Flnc – filamin-C isoform X1 in Cavia porcellus

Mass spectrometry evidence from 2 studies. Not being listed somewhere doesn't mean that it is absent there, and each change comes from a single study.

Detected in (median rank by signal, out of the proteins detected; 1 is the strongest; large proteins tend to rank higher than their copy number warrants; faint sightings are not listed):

- sclera | no. 37 of 6100 (1 study)
- choroid | no. 210 of 6700 (1 study)
- retina | no. 3900 of 6600 (1 study)

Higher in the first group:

- aortic constriction plus isoproterenol heart failure vs sham control [left ventricle free wall of guinea pig hearts]: 2x (n=4)

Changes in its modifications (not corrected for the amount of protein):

- S1870 phosphorylation (XP_013013800.1): aortic constriction plus isoproterenol heart failure vs sham control [left ventricle free wall of guinea pig hearts]: 1.6x lower (n=4)
- S2258 phosphorylation (XP_013013800.1): aortic constriction plus isoproterenol heart failure vs sham control [left ventricle free wall of guinea pig hearts]: 1.3x higher (n=4)
- S2654 phosphorylation (XP_013013800.1): aortic constriction plus isoproterenol heart failure vs sham control [left ventricle free wall of guinea pig hearts]: 2.6x higher (n=4)